**NIPSNAP3A, Protein NipSnap homolog 3A in Homo sapiens [Q9UFN0] (entries 1 to 284 of 852)**

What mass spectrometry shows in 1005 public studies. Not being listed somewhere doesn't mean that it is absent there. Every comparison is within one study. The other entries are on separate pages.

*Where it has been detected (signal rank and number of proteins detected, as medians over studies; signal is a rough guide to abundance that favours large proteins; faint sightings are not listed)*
  2-cell embryo	rank 130 of 6100 (1 study)
  germinal vesicle oocytes	rank 150 of 6000 (1 study)
  occipital artery	rank 170 of 4200 (1 study)
  temporal artery	rank 170 of 4200 (1 study)
  hippocampal graft (Homo sapiens with Mus musculus)	rank 290 of 7600 (1 study)
  peripheral blood AML blasts	rank 320 of 5500 (1 study)
  prostate tumor orthograft (Homo sapiens with Mus musculus)	rank 240 of 3000 (1 study)
  blastocyst	rank 370 of 5800 (1 study)
  MEG-01 cells	rank 430 of 7300 (2 studies, 200 to 650)
  cultured adipocytes	rank 400 of 6000 (1 study)
  AML blasts	rank 390 of 5800 (2 studies, 280 to 500)
  oocytes	rank 250 of 1900 (1 study)
  iPSC-derived dopaminergic neurons	rank 590 of 8800 (1 study)
  monocytes (Homo sapiens with Zika virus)	rank 360 of 2800 (1 study)
  myocardium	rank 350 of 2800 (1 study)
  iPSC-derived endothelial cells	rank 550 of 6700 (1 study)
  Merkel cell carcinoma xenograft tumor (Homo sapiens with Mus musculus)	rank 700 of 11000 (1 study)
  peripheral blood leukemia cells	rank 520 of 5600 (3 studies, 400 to 570)
  inner limiting membrane	rank 180 of 670 (1 study)
  acute myeloid leukemia cells	rank 460 of 4300 (1 study)
  choroid plexus organoids	rank 560 of 6300 (1 study)
  meningioma	rank 330 of 2100 (1 study)
  endothelial colony forming cells	rank 700 of 8300 (1 study)
  jejunal enterocytes	rank 620 of 6200 (1 study)
  craniopharyngioma	rank 480 of 3600 (1 study)
  amygdala	rank 330 of 1700 (1 study)
  skin tumor	rank 660 of 6500 (1 study)
  BT-549 cells	rank 690 of 7000 (3 studies, 650 to 2700)
  NCI-H660 cells	rank 800 of 9500 (1 study)
  sputum	rank 440 of 2600 (1 study)
  mobilized peripheral blood CD34+ cells	rank 790 of 8300 (1 study)
  right ventricle myocardium	rank 450 of 2600 (1 study)
  leukemic stem/progenitor cells	rank 780 of 7800 (1 study)
  jejunal mucosa	rank 720 of 6400 (1 study)
  platelets	rank 500 of 3100 (7 studies, 340 to 1500)
  AML cells	rank 720 of 5800 (4 studies, 440 to 2900)
  MKL-1 cells (Homo sapiens with Merkel cell polyomavirus)	rank 620 of 3900 (1 study)
  organotypic epidermis	rank 810 of 6700 (1 study)
  paraganglioma	rank 590 of 3500 (1 study)
  brainstem	rank 640 of 4000 (1 study)
  epiretinal membrane	rank 340 of 1200 (1 study)
  skin mast cells	rank 550 of 2900 (1 study)
  SaOS-2 cells	rank 760 of 5400 (2 studies, 600 to 920)
  adipose tissue mast cells	rank 560 of 3000 (1 study)
  left ventricle myocardium	rank 540 of 2700 (2 studies, 490 to 590)
  CD34+ bone marrow cells	rank 690 of 4100 (1 study)
  primary hepatocytes	rank 760 of 4900 (3 studies, 710 to 1200)
  skin-derived mast cells	rank 700 of 4100 (1 study)
  left ventricle	rank 780 of 5000 (5 studies, 390 to 1500)
  thrombus	rank 400 of 1200 (1 study)
  iPSC-derived microglia	rank 930 of 6500 (3 studies, 780 to 3100)
  granulosa cells	rank 750 of 4000 (2 studies, 520 to 970)
  ML-2 cells	rank 930 of 5800 (1 study)
  heart left ventricle	rank 800 of 4300 (4 studies, 630 to 960)
  thoracic aorta	rank 1000 of 6800 (1 study)
  intermediate monocytes	rank 790 of 4100 (1 study)
  iPSC-derived cardiomyocytes	rank 960 of 6100 (6 studies, 390 to 2400)
  neurons	rank 930 of 5800 (1 study)
  double-positive cells	rank 950 of 5800 (1 study)
  bone marrow	rank 800 of 3800 (2 studies, 370 to 1200)
  left atrium	rank 940 of 5300 (1 study)
  retinal pigment epithelium	rank 1100 of 7100 (1 study)
  pericytes	rank 1100 of 6500 (1 study)
  Flp-In T-REx 293 cells	rank 1200 of 8300 (1 study)
  T47D cells	rank 870 of 4300 (8 studies, middle half 830 to 1900)
  vertebral bone marrow	rank 370 of 760 (1 study)
  sensorimotor cortex	rank 760 of 3200 (1 study)
  hepatic stellate cells	rank 1100 of 6400 (1 study)
  adrenal gland	rank 1100 of 6900 (2 studies, 850 to 1400)
  heart	rank 800 of 3500 (4 studies, 650 to 1200)
  LNCaP cells	rank 960 of 5000 (8 studies, middle half 550 to 1100)
  dentate gyrus	rank 950 of 4900 (1 study)
  kidney cortex	rank 1100 of 6200 (1 study)
  bone marrow leukemic blasts	rank 640 of 2200 (1 study)
  nasal epithelium ALI culture (Homo sapiens with Severe acute respiratory syndrome coronavirus 2)	rank 900 of 4300 (1 study)
  cardiac organoids	rank 970 of 5000 (2 studies, 810 to 1100)
  olfactory bulb	rank 760 of 3000 (2 studies, 500 to 1000)
  hepatocyte-like cells	rank 790 of 3300 (1 study)
  synovial membrane	rank 1200 of 7000 (1 study)
  stem cell-derived cardiomyocyte aggregates	rank 880 of 4000 (1 study)
  nasal epithelium ALI culture	rank 920 of 4300 (1 study)
  liver	rank 960 of 4700 (20 studies, middle half 740 to 1200)
  HCC1937 cells	rank 890 of 4100 (1 study)
  differentiated neurons	rank 800 of 3200 (1 study)
  pancreatic islets	rank 960 of 4700 (3 studies, 890 to 1400)
  microglia	rank 1200 of 7200 (1 study)
  LGG275 astrocytoma cells	rank 1000 of 5300 (1 study)
  bone marrow mesenchymal stromal cells	rank 990 of 4800 (2 studies, 720 to 1300)
  iPSC-derived astrocytes	rank 1200 of 6800 (4 studies, 790 to 1800)
  MUTZ-3 cells	rank 940 of 4200 (1 study)
  bone marrow reticulocytes	rank 600 of 1700 (1 study)
  frontal cortex	rank 900 of 3700 (4 studies, 450 to 1200)
  middle temporal gyrus	rank 840 of 3200 (1 study)
  cardiac microtissue	rank 860 of 3300 (1 study)
  proximal tubular epithelial cells	rank 1200 of 6400 (1 study)
  PEO1 cells	rank 1200 of 6300 (1 study)
  kidney organoids	rank 990 of 4200 (1 study)
  hepatocytes	rank 910 of 3500 (7 studies, 590 to 1400)
  articular chondrocytes	rank 1300 of 7200 (1 study)
  adipocytes	rank 930 of 3700 (2 studies, 590 to 1300)
  substantia nigra	rank 1100 of 4800 (3 studies, 960 to 2500)
  interventricular septum	rank 1200 of 5400 (1 study)
  induced neurons	rank 1200 of 5900 (5 studies, 840 to 2100)
  NB1 cells	rank 1400 of 8300 (2 studies, 1200 to 1700)
  valve interstitial cells	rank 1400 of 7600 (1 study)
  monocyte-derived macrophages	rank 1200 of 5000 (8 studies, middle half 910 to 1200)
  AsPC-1 cells	rank 1400 of 6700 (1 study)
  subcutaneous adipose tissue	rank 920 of 3100 (4 studies, 440 to 1500)
  3D bone model	rank 960 of 3300 (1 study)
  visceral adipose tissue	rank 790 of 2300 (3 studies, 500 to 960)
  T-ALL cells	rank 1400 of 7500 (1 study)
  urothelial cells (Homo sapiens with BK polyomavirus)	rank 1500 of 7500 (1 study)
  blood neutrophils	rank 1000 of 3800 (9 studies, middle half 840 to 1200)
  meninges	rank 880 of 2800 (2 studies, 720 to 1100)
  pancreas	rank 1100 of 4500 (5 studies, 1100 to 2100)
  brain	rank 1200 of 5100 (3 studies, 740 to 1900)
  UT-7 cells	rank 1300 of 5900 (1 study)
  mammary xenograft tumor (Homo sapiens with Mus musculus)	rank 1500 of 8100 (1 study)
  cerebral cortex	rank 1300 of 5500 (5 studies, 800 to 1800)
  mammary epithelial and breast cancer cell lines	rank 1100 of 4300 (1 study)
  pancreatic β-like cell spheroids	rank 830 of 2400 (1 study)
  myotubes	rank 1000 of 3500 (2 studies, 620 to 1400)
  right atrial appendage	rank 1100 of 3900 (1 study)
  Capan-2 cells	rank 1200 of 4900 (1 study)
  cancer-associated fibroblasts	rank 1400 of 6700 (2 studies, 980 to 1800)
  HBLAK cells	rank 850 of 2400 (1 study)
  MV4-11 cells	rank 1300 of 6000 (5 studies, 1000 to 2900)
  pancreatic ductal adenocarcinoma xenograft (Homo sapiens with Mus musculus)	rank 920 of 2800 (1 study)
  MDA-MB-415 cells	rank 1100 of 4000 (1 study)
  osteoblasts	rank 1500 of 7100 (1 study)
  kidney tubulointerstitium	rank 1400 of 6800 (1 study)
  HEK293A cells	rank 1200 of 4400 (1 study)
  skull	rank 1100 of 4200 (2 studies, 570 to 1700)
  urothelial cells	rank 1500 of 7500 (1 study)
  mesenchymal stem cells	rank 980 of 3000 (2 studies, 810 to 1100)
  sperm	rank 1200 of 4500 (6 studies, 260 to 2700)
  cortical organoids	rank 1200 of 4800 (3 studies, 520 to 1500)
  OVCAR-3 cells	rank 1700 of 8700 (2 studies, 1300 to 2000)
  right atrium	rank 1300 of 5200 (2 studies, 890 to 1700)
  CA1 region of hippocampus	rank 1300 of 5300 (1 study)
  MCF7-TR cells	rank 1000 of 3100 (1 study)
  liver sinusoidal endothelial cells	rank 1500 of 6800 (1 study)
  kidney	rank 1000 of 3200 (7 studies, 440 to 2500)
  colon mucosa	rank 1200 of 4200 (3 studies, 960 to 1900)
  amniotic fluid cells	rank 950 of 2700 (1 study)
  liver spheroids	rank 1400 of 5900 (1 study)
  femoral artery	rank 1100 of 3600 (1 study)
  semen	rank 780 of 1800 (1 study)
  hippocampus	rank 1200 of 4100 (4 studies, 980 to 1900)
  KGN cells	rank 1200 of 4100 (3 studies, 1000 to 1600)
  hepatocyte spheroids	rank 1000 of 3200 (3 studies, 850 to 1100)
  skin organoid epidermis	rank 1600 of 7100 (1 study)
  MOLT-4 cells	rank 1500 of 6100 (1 study)
  THP-1 macrophages (Homo sapiens with Vaccinia virus)	rank 1600 of 7200 (1 study)
  cardiac fibroblasts	rank 1100 of 3200 (2 studies, 1000 to 1100)
  THP-1 cells (Homo sapiens with Semliki Forest virus)	rank 1300 of 4900 (1 study)
  dermal lymphatic endothelial cells	rank 1300 of 4600 (1 study)
  SNU-387 cells	rank 1500 of 6300 (2 studies, 1200 to 1800)
  Panc 10.05 cells	rank 1400 of 5500 (1 study)
  testis	rank 1400 of 5700 (1 study)
  placental villi	rank 1100 of 3200 (1 study)
  bone marrow stromal stem cells	rank 1200 of 3700 (1 study)
  MCF10A cells	rank 1600 of 6800 (6 studies, 940 to 2800)
  luminal progenitor cells	rank 1500 of 5800 (1 study)
  cerebral organoids	rank 1500 of 6100 (7 studies, 640 to 2200)
  iPSC-derived macrophages	rank 1400 of 5300 (3 studies, 1300 to 1500)
  glomerulus	rank 960 of 2500 (2 studies, 600 to 1300)
  IMR-90 cells	rank 1700 of 7500 (1 study)
  hepatic progenitor cells	rank 1100 of 3400 (1 study)
  adrenal medulla	rank 960 of 2400 (1 study)
  SK-OV-3 cells	rank 1400 of 4900 (2 studies, 940 to 1800)
  prefrontal cortex	rank 790 of 1600 (3 studies, 780 to 1800)
  H460 cells	rank 1600 of 6500 (1 study)
  low-density neutrophils	rank 1100 of 3200 (1 study)
  HFFF-TERT fibroblasts (Homo sapiens with human cytomegalovirus)	rank 1500 of 5800 (1 study)
  pancreatic cancer cell lines	rank 1200 of 3500 (1 study)
  bronchoalveolar lavage fluid	rank 1300 of 4600 (1 study)
  stratum corneum	rank 1200 of 3500 (1 study)
  synovial fibroblasts	rank 1500 of 6000 (1 study)
  entorhinal cortex	rank 1400 of 4800 (1 study)
  patient-derived glioblastoma cells	rank 1300 of 4100 (1 study)
  macrophages	rank 1200 of 3600 (2 studies, 870 to 1500)
  premotor cortex	rank 1200 of 3700 (1 study)
  HMEC-1 cells	rank 1200 of 3300 (1 study)
  cholangiocytes	rank 1700 of 7500 (1 study)
  SW1710 cells	rank 1000 of 2500 (1 study)
  pelvis	rank 1500 of 5400 (1 study)
  breast tumor	rank 1200 of 3700 (6 studies, 500 to 2200)
  iPSC-derived neurons	rank 1700 of 6800 (4 studies, 1000 to 3700)
  blood platelets	rank 900 of 1900 (3 studies, 500 to 1000)
  osteosarcoma cells	rank 1700 of 7100 (1 study)
  thyroid gland	rank 1300 of 4100 (2 studies, 1100 to 1600)
  colorectal tumor	rank 1600 of 6100 (3 studies, 1200 to 2600)
  exocrine pancreas	rank 1600 of 5800 (2 studies, 1500 to 1700)
  OCI-AML5 cells	rank 1600 of 5900 (1 study)
  prostate cancer cells	rank 2000 of 9600 (1 study)
  anterior lens capsule	rank 1500 of 5500 (1 study)
  medulloblastoma tumor	rank 1900 of 8300 (1 study)
  pericytes (Homo sapiens with Human immunodeficiency virus 1 with Severe acute respiratory syndrome coronavirus 2)	rank 1700 of 6500 (1 study)
  Ewing sarcoma xenograft tumors (Homo sapiens with Mus musculus)	rank 1600 of 5600 (1 study)
  ovarian tumor	rank 1800 of 7300 (3 studies, 1200 to 3100)
  MOLM-13 cells	rank 1600 of 5800 (3 studies, 890 to 1800)
  fibroblasts	rank 1600 of 5700 (6 studies, 1300 to 3100)
  skin	rank 1200 of 3200 (10 studies, middle half 1100 to 1300)
  MCF7 and T47D cells	rank 1800 of 7400 (1 study)
  white matter	rank 1200 of 3100 (4 studies, 700 to 1800)
  WI-38 cells	rank 1100 of 2500 (1 study)
  HL-60 cells	rank 1600 of 5400 (5 studies, 990 to 2200)
  rectal cancer	rank 1400 of 4000 (1 study)
  Flp-In 293 cells	rank 1900 of 7700 (1 study)
  umbilical cord blood	rank 1000 of 2200 (1 study)
  peripheral blood mononuclear cells	rank 1700 of 6100 (4 studies, 1500 to 1900)
  sonicate fluid	rank 1100 of 2700 (1 study)
  amnion	rank 1000 of 2100 (1 study)
  podocytes	rank 1100 of 2700 (2 studies, 1100 to 1200)
  mature monocyte-derived dendritic cells (Homo sapiens with human herpesvirus 1)	rank 1400 of 3800 (1 study)
  limbal epithelial stem cells	rank 1400 of 4100 (1 study)
  peripheral blood leukocytes	rank 1400 of 4100 (1 study)
  HEK293 Flp-In cells	rank 2000 of 8400 (1 study)
  epidermis of skin equivalent	rank 1300 of 3700 (1 study)
  iPSC-derived myoblasts	rank 1700 of 5700 (1 study)
  placental villi (Homo sapiens with Zika virus)	rank 1300 of 3200 (1 study)
  cerebellum	rank 1300 of 3500 (4 studies, 1000 to 1800)
  kidney tubular epithelial cells	rank 2200 of 9200 (1 study)
  colon submucosa/wall	rank 1200 of 3000 (1 study)
  lung alveoli	rank 930 of 1700 (1 study)
  cortical plate	rank 1100 of 2600 (1 study)
  HaCaT cells	rank 1600 of 5300 (6 studies, 140 to 3300)
  HUVEC	rank 1800 of 6500 (5 studies, 490 to 3000)
  iPSC-derived midbrain dopaminergic neurons	rank 1900 of 6800 (2 studies)
  cultured cancer cells	rank 2100 of 8300 (1 study)
  SK-N-SH cells (Homo sapiens with Japanese encephalitis virus)	rank 1300 of 3200 (1 study)
  astrocytes (Homo sapiens with Severe acute respiratory syndrome coronavirus 2)	rank 1700 of 5600 (1 study)
  carotid artery	rank 1100 of 2200 (1 study)
  vertebra	rank 1700 of 5700 (1 study)
  retina	rank 1500 of 4100 (2 studies, 1400 to 1500)
  olfactory mucosa	rank 1300 of 3300 (1 study)
  bile duct	rank 1600 of 4600 (1 study)
  Tig120 fibroblasts	rank 1400 of 3500 (1 study)
  astrocytes (Homo sapiens with Human immunodeficiency virus 1 with Severe acute respiratory syndrome coronavirus 2)	rank 1700 of 5600 (1 study)
  lung tumor	rank 1800 of 5700 (4 studies, 1200 to 2200)
  colon goblet cells	rank 1900 of 6800 (1 study)
  HPAC cells	rank 1800 of 6100 (1 study)
  SK-N-SH cells	rank 1400 of 3300 (1 study)
  chronic lymphocytic leukemia cells	rank 1400 of 3400 (2 studies, 1300 to 1400)
  KM12C cells	rank 2000 of 6800 (1 study)
  pericytes (Homo sapiens with Severe acute respiratory syndrome coronavirus 2)	rank 1900 of 6500 (1 study)
  urinary bladder	rank 1600 of 4600 (1 study)
  lung	rank 1800 of 5800 (5 studies, 730 to 6900)
  skeletal muscle	rank 1300 of 2900 (8 studies, middle half 940 to 1800)
  CD4+CCR6+ T cells	rank 1700 of 5000 (1 study)
  MRC-5 cells (Homo sapiens with Simian adenovirus Y25 with Severe acute respiratory syndrome coronavirus 2)	rank 1800 of 5900 (1 study)
  OE19 cells	rank 1400 of 3200 (1 study)
  coronary artery endothelial cells	rank 1700 of 4800 (2 studies, 1400 to 2000)
  perirhinal cortex	rank 1700 of 4900 (1 study)
  HCCLM3 cells	rank 1800 of 5800 (1 study)
  NALM-6 cells	rank 2200 of 8100 (1 study)
  iPSC-derived cardiac cells	rank 2000 of 6800 (1 study)
  lentoid bodies	rank 2300 of 8700 (1 study)
  RKO cells	rank 2000 of 6600 (2 studies, 1200 to 2800)
  UPMD2 cells	rank 1400 of 3200 (1 study)
  olfactory neuroepithelial cells	rank 1300 of 2900 (1 study)
  THP-1 cells	rank 1800 of 5100 (13 studies, middle half 1300 to 2300)
  hCMEC/D3 cells	rank 1800 of 5500 (2 studies, 1600 to 2100)
  high-grade glioma	rank 1700 of 4600 (1 study)
  air-liquid interface bronchial epithelial cultures (Homo sapiens with Rhinovirus C)	rank 1100 of 1900 (1 study)
  pancreatic duct-like organoids	rank 1800 of 5200 (2 studies, 970 to 2600)
  MRC-5 cells	rank 1900 of 5900 (1 study)
  frontal lobe	rank 1400 of 3000 (1 study)
  blood outgrowth endothelial cells	rank 2300 of 8300 (1 study)
  liver endothelial cells	rank 2300 of 8400 (1 study)
  PLB-985 cells	rank 1900 of 5900 (1 study)
  22Rv1 cells	rank 1800 of 5200 (7 studies, 860 to 4400)
  SK-N-SH cells (Homo sapiens with West Nile virus)	rank 1400 of 3200 (1 study)
  vertebra bone marrow	rank 1800 of 5400 (1 study)
  HEK293T cells (Homo sapiens with Severe acute respiratory syndrome coronavirus 2)	rank 1800 of 5200 (1 study)
  colorectal cancer organoids	rank 2000 of 6300 (2 studies, 1800 to 2200)
  T24 cells	rank 1900 of 5700 (3 studies, 1300 to 2600)
  type 1 skeletal muscle fibers	rank 1100 of 1900 (1 study)
  dermal fibroblasts	rank 1800 of 5000 (9 studies, middle half 1200 to 2000)
  OKF6/TERT1 cells	rank 1600 of 4100 (1 study)
  neuroblastoma cells	rank 1000 of 1600 (1 study)
  muscle-tendon tissue	rank 1400 of 3000 (1 study)
  VCaP cells	rank 2000 of 6300 (2 studies, 1700 to 2300)